# USP4 Ubiquitin carboxyl-terminal hydrolase in Chlorocebus sabaeus

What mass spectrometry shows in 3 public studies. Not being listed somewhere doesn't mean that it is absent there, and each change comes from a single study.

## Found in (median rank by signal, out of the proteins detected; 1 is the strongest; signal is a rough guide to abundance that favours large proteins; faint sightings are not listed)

- Vero E6 cells (Chlorocebus sabaeus with Severe acute respiratory syndrome coronavirus 2)	no. 3100 of 5200 (2 studies, 2200 to 4000)
- Vero E6 cells	no. 3300 of 5100 (2 studies, 2500 to 4200)
- COS-7 cells	no. 4600 of 7900 (1 study)